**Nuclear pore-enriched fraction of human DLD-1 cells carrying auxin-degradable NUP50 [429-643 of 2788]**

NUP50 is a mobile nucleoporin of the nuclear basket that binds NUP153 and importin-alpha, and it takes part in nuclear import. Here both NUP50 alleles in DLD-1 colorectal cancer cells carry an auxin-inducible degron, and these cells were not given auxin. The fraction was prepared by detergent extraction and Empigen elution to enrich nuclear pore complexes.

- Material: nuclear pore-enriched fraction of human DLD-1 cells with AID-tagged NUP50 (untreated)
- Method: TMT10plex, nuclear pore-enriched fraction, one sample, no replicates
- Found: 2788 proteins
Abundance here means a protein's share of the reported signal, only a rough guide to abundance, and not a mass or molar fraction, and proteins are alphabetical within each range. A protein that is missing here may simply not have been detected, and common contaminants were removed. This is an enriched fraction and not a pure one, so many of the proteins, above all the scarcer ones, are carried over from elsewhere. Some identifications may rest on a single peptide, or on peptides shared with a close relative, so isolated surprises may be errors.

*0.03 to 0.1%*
- CTNNB1, Catenin beta-1
- DDX18, ATP-dependent RNA helicase DDX18
- DPF2, Zinc finger protein ubi-d4
- GAR1, H/ACA ribonucleoprotein complex subunit 1
- HSP90B1, Endoplasmin
- KIF2C, Kinesin-like protein KIF2C
- MAP7, Ensconsin
- NUP35, Nucleoporin NUP35
- PCNT, Pericentrin
- PLS1, Plastin-1
- PRKAR2A, cAMP-dependent protein kinase type II-alpha regulatory subunit
- RBBP4, Histone-binding protein RBBP4
- RPS4X, Small ribosomal subunit protein eS4, X isoform
- SIN3A, Paired amphipathic helix protein Sin3a
- SMARCA2, SWI/SNF-related matrix-associated actin-dependent regulator of chromatin subfamily A member 2
- TRIOBP, TRIO and F-actin-binding protein
- VCP, Transitional endoplasmic reticulum ATPase
- WBP11, WW domain-binding protein 11
- XRCC6, X-ray repair cross-complementing protein 6
- YARS1, Tyrosine--tRNA ligase, cytoplasmic
- ZNF185, Zinc finger protein 185

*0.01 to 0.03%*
- AIMP1, Aminoacyl tRNA synthase complex-interacting multifunctional protein 1
- AKAP2, A-kinase anchor protein 2
- AP2A2, AP-2 complex subunit alpha-2
- AP2M1, AP-2 complex subunit mu
- AQR, RNA helicase aquarius
- ARHGAP5, Rho GTPase-activating protein 5
- ARID2, AT-rich interactive domain-containing protein 2
- ARPC3, Actin-related protein 2/3 complex subunit 3
- ARPC5, Actin-related protein 2/3 complex subunit 5
- ATRX, Transcriptional regulator ATRX
- ATXN2L, Ataxin-2-like protein
- BAZ1B, Tyrosine-protein kinase BAZ1B
- BMS1, Ribosome biogenesis protein BMS1 homolog
- BOD1L1, Biorientation of chromosomes in cell division protein 1-like 1
- CACYBP, Calcyclin-binding protein
- CARMIL1, F-actin-uncapping protein LRRC16A
- CBX1, Chromobox protein homolog 1
- CBX8, Chromobox protein homolog 8
- CD55, Complement decay-accelerating factor
- CD59, CD59 glycoprotein
- CDC40, Pre-mRNA-processing factor 17
- CDC42BPA, Serine/threonine-protein kinase MRCK alpha
- CDK12, Cyclin-dependent kinase 12
- CFL1, Cofilin-1
- CHD1, Chromodomain-helicase-DNA-binding protein 1
- CHD8, Chromodomain-helicase-DNA-binding protein 8
- CHERP, Calcium homeostasis endoplasmic reticulum protein
- CPSF6, Cleavage and polyadenylation specificity factor subunit 6
- CPSF7, Cleavage and polyadenylation specificity factor subunit 7
- CSTF2T, Cleavage stimulation factor subunit 2 tau variant
- CTDSPL2, CTD small phosphatase-like protein 2
- CTR9, RNA polymerase-associated protein CTR9 homolog
- CYFIP1, Cytoplasmic FMR1-interacting protein 1
- DARS1, Aspartate--tRNA ligase, cytoplasmic
- DCTN1, Dynactin subunit 1
- DCTN2, Dynactin subunit 2
- DDX47, Probable ATP-dependent RNA helicase DDX47
- DDX6, Probable ATP-dependent RNA helicase DDX6
- DENR, Density-regulated protein
- DIDO1, Death-inducer obliterator 1
- DIP2B, Disco-interacting protein 2 homolog B
- DMAP1, DNA methyltransferase 1-associated protein 1
- DNAJA2, DnaJ homolog subfamily A member 2
- DNAJA3, DnaJ homolog subfamily A member 3, mitochondrial
- DNTTIP2, Deoxynucleotidyltransferase terminal-interacting protein 2
- DOCK9, Dedicator of cytokinesis protein 9
- DST, Dystonin
- DYNC1I2, Cytoplasmic dynein 1 intermediate chain 2
- EBNA1BP2, Probable rRNA-processing protein EBP2
- EED, Polycomb protein EED
- EEF1G, Elongation factor 1-gamma
- EIF2S2, Eukaryotic translation initiation factor 2 subunit 2
- EIF3A, Eukaryotic translation initiation factor 3 subunit A
- EIF4A3, Eukaryotic initiation factor 4A-III
- EIF5A, Eukaryotic translation initiation factor 5A-1
- EMG1, Ribosomal RNA small subunit methyltransferase NEP1
- EML4, Echinoderm microtubule-associated protein-like 4
- EPB41, Protein 4.1
- EPB41L2, Band 4.1-like protein 2
- ERCC2, General transcription and DNA repair factor IIH helicase subunit XPD
- ERCC3, General transcription and DNA repair factor IIH helicase/translocase subunit XPB
- EXOSC8, Exosome complex component RRP43
- EZH2, Histone-lysine N-methyltransferase EZH2
- FLII, Protein flightless-1 homolog
- FLOT2, Flotillin-2
- FRG1, Protein FRG1
- GGH, Gamma-glutamyl hydrolase
- GTF2I, General transcription factor II-I
- GTF3C2, General transcription factor 3C polypeptide 2
- GTF3C3, General transcription factor 3C polypeptide 3
- GTF3C5, General transcription factor 3C polypeptide 5
- HNRNPM, Heterogeneous nuclear ribonucleoprotein M
- HSP90AB1, Heat shock protein HSP 90-beta
- HSPA14, Heat shock 70 kDa protein 14
- HSPA9, Stress-70 protein, mitochondrial
- IMPDH2, Inosine-5'-monophosphate dehydrogenase 2
- ITGA6, Integrin alpha-6
- ITGB4, Integrin beta-4
- IWS1, Protein IWS1 homolog
- KDM5A, Lysine-specific demethylase 5A
- KIF5B, Kinesin-1 heavy chain
- KRI1, Protein KRI1 homolog
- LGALS3, Galectin-3
- LSR, Lipolysis-stimulated lipoprotein receptor
- LUC7L2, Putative RNA-binding protein Luc7-like 2
- LUC7L3, Luc7-like protein 3
- MAD1L1, Mitotic spindle assembly checkpoint protein MAD1
- MAGI1, Membrane-associated guanylate kinase, WW and PDZ domain-containing protein 1
- MARS1, Methionine--tRNA ligase, cytoplasmic
- MCM3AP, Germinal-center associated nuclear protein
- MED13, Mediator of RNA polymerase II transcription subunit 13
- MED14, Mediator of RNA polymerase II transcription subunit 14
- MED17, Mediator of RNA polymerase II transcription subunit 17
- MED23, Mediator of RNA polymerase II transcription subunit 23
- MFAP1, Microfibrillar-associated protein 1
- MPHOSPH8, M-phase phosphoprotein 8
- MPP7, MAGUK p55 subfamily member 7
- MTA1, Metastasis-associated protein MTA1
- MYBBP1A, Myb-binding protein 1A
- MYH14, Myosin-14
- NCOA5, Nuclear receptor coactivator 5
- NHS, Actin remodeling regulator NHS
- NIP7, 60S ribosome subunit biogenesis protein NIP7 homolog
- NKRF, NF-kappa-B-repressing factor
- NUP43, Nucleoporin Nup43
- ORC2, Origin recognition complex subunit 2
- PAFAH1B1, Platelet-activating factor acetylhydrolase IB subunit beta
- PARD3, Partitioning defective 3 homolog
- PCF11, Pre-mRNA cleavage complex 2 protein Pcf11
- PKP4, Plakophilin-4
- PLCB3, 1-phosphatidylinositol 4,5-bisphosphate phosphodiesterase beta-3
- PLEKHA5, Pleckstrin homology domain-containing family A member 5
- PLEKHA6, Pleckstrin homology domain-containing family A member 6
- PLEKHA7, Pleckstrin homology domain-containing family A member 7
- PNPT1, Polyribonucleotide nucleotidyltransferase 1, mitochondrial
- POLR1B, DNA-directed RNA polymerase I subunit RPA2
- PPIA, Peptidyl-prolyl cis-trans isomerase A
- PPIH, Peptidyl-prolyl cis-trans isomerase H
- PPP1CA, Serine/threonine-protein phosphatase PP1-alpha catalytic subunit
- PRPF3, U4/U6 small nuclear ribonucleoprotein Prp3
- PTPN13, Tyrosine-protein phosphatase non-receptor type 13
- QARS1, Glutamine--tRNA ligase
- RACGAP1, Rac GTPase-activating protein 1
- RAI14, Ankycorbin
- RARS1, Arginine--tRNA ligase, cytoplasmic
- RBBP5, Retinoblastoma-binding protein 5
- RBM22, Pre-mRNA-splicing factor RBM22
- RBM26, RNA-binding protein 26
- RBM33, RNA-binding protein 33
- RCL1, RNA 3'-terminal phosphate cyclase-like protein
- RFC2, Replication factor C subunit 2
- RFC4, Replication factor C subunit 4
- RPA1, Replication protein A 70 kDa DNA-binding subunit
- RPL3, Large ribosomal subunit protein uL3
- RPL5, Large ribosomal subunit protein uL18
- RPL6, Large ribosomal subunit protein eL6
- RPL8, Large ribosomal subunit protein uL2
- RPLP2, Large ribosomal subunit protein P2
- RPS3, Small ribosomal subunit protein uS3
- RPS9, Small ribosomal subunit protein uS4
- RPSA, Small ribosomal subunit protein uS2
- RRP15, RRP15-like protein
- RRP1B, Ribosomal RNA processing protein 1 homolog B
- RSF1, Remodeling and spacing factor 1
- RSL1D1, Ribosomal L1 domain-containing protein 1
- SCEL, Sciellin
- SEC13, Protein SEC13 homolog
- SETD1A, Histone-lysine N-methyltransferase SETD1A
- SF1, Splicing factor 1
- SF3A2, Splicing factor 3A subunit 2
- SF3A3, Splicing factor 3A subunit 3
- SH3BGRL2, SH3 domain-binding glutamic acid-rich-like protein 2
- SH3D19, SH3 domain-containing protein 19
- SMARCD2, SWI/SNF-related matrix-associated actin-dependent regulator of chromatin subfamily D member 2
- SMC2, Structural maintenance of chromosomes protein 2
- SMC4, Structural maintenance of chromosomes protein 4
- SPEN, Msx2-interacting protein
- SRSF7, Serine/arginine-rich splicing factor 7
- SSBP1, Single-stranded DNA-binding protein, mitochondrial
- STAG1, Cohesin subunit SA-1
- SUMO1, Small ubiquitin-related modifier 1
- SUPT5H, Transcription elongation factor SPT5
- SUZ12, Polycomb protein SUZ12
- TAF1, Transcription initiation factor TFIID subunit 1
- TAF4, Transcription initiation factor TFIID subunit 4
- TAF5, Transcription initiation factor TFIID subunit 5
- TAF6, Transcription initiation factor TFIID subunit 6
- TARS1, Threonine--tRNA ligase 1, cytoplasmic
- TASOR2, Protein TASOR 2
- TJP3, Tight junction protein ZO-3
- TMA16, Translation machinery-associated protein 16
- TMEM209, Transmembrane protein 209
- TNKS1BP1, 182 kDa tankyrase-1-binding protein
- TOE1, Target of EGR1 protein 1
- TOX4, TOX high mobility group box family member 4
- TRA2B, Transformer-2 protein homolog beta
- TRIM25, E3 ubiquitin/ISG15 ligase TRIM25
- TUBA4A, Tubulin alpha-4A chain
- U2SURP, U2 snRNP-associated SURP motif-containing protein
- UBAP2L, Ubiquitin-associated protein 2-like
- UBP1, Upstream-binding protein 1
- UTP20, Small subunit processome component 20 homolog
- UTP25, U3 small nucleolar RNA-associated protein 25 homolog
- VILL, Villin-like protein
- VIRMA, Protein virilizer homolog
- VRK2, Serine/threonine-protein kinase VRK2
- WDR75, WD repeat-containing protein 75
- WTAP, Pre-mRNA-splicing regulator WTAP
- XPC, DNA repair protein complementing XP-C cells
- ZC3H13, Zinc finger CCCH domain-containing protein 13
- ZC3H4, Zinc finger CCCH domain-containing protein 4
- ZC3HC1, Zinc finger C3HC-type protein 1
- ZMYM4, Zinc finger MYM-type protein 4
- ZNF207, BUB3-interacting and GLEBS motif-containing protein ZNF207